== APZ42_033729 Glyco_transf_20 domain-containing protein, Daphnia magna ==

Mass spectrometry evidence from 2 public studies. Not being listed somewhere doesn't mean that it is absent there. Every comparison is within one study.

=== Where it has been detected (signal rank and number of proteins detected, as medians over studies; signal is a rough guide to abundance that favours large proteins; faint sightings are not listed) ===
whole organism: rank 1200 of 2300 (1 study)
gut: rank 2000 of 5000 (1 study)
whole body: rank 2100 of 4400 (1 study)